Title: Schizosaccharomyces pombe ptr3 – Ubiquitin-activating enzyme E1 1 [O94609]

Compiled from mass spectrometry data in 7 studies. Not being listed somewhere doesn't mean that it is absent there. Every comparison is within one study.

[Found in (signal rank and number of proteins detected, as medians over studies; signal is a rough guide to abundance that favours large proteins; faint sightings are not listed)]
• cultured cells; no. 270 of 1800 (4 studies, 76 to 300)

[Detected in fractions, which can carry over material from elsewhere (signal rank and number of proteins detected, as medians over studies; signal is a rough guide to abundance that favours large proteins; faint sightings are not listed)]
• cultured cells, culture medium; no. 270 of 2800 (1 study)

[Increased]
• Schizosaccharomyces pombe whole-cell lysates | phosphate-free medium for 4 h vs before starvation | 1.3-fold
• Schizosaccharomyces pombe whole-cell lysates | phosphate-free medium for 8 h vs before starvation | 1.5-fold
• Schizosaccharomyces pombe whole-cell lysates | phosphate-free medium for 12 h vs before starvation | 1.5-fold
• culture medium of Schizosaccharomyces pombe cells grown in defined synthetic medium for 12 h | phosphate starvation for 12 h vs phosphate-replete medium | 2.6-fold (n=3)

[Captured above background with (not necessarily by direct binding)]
• anti-GFP pull-downs from Schizosaccharomyces pombe cells | Epe1-GFP pull-down vs untagged control | quantified only in Epe1-GFP (n=3)